# Glycine-rich protein (LOC100816406), Glycine max [I1JBS3]

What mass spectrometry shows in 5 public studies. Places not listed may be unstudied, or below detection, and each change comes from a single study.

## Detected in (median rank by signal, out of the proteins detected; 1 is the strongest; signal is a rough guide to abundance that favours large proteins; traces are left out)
- root [rank 1100 of 5500 (1 study)]
- radicle [rank 910 of 3100 (1 study)]
- seed [rank 1600 of 3500 (1 study)]
- alternative protein food [rank 2200 of 4300 (1 study)]
- leaf [rank 3400 of 7200 (1 study)]